# Chlamydomonas reinhardtii Cyanobacterial aminoacyl-tRNA synthetase CAAD domain-containing protein (CHLRE_10g433950v5)

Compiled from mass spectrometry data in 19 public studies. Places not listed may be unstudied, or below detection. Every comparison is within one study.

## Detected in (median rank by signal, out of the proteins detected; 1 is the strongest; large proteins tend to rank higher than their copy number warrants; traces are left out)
- cultured cells: #370 of 2600 (15 studies, middle half 190 to 630)

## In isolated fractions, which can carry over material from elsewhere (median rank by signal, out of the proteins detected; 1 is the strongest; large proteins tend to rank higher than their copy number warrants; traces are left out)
- chloroplasts, low-density membrane: #37 of 210 (1 study)
- cultured cells, thylakoids: #160 of 2200 (1 study)
- cultured cells, thylakoid membranes: #130 of 1300 (1 study)
- chloroplasts, thylakoid membranes: #69 of 380 (1 study)
- thylakoids, BN-PAGE gel region: #130 of 820 (1 study)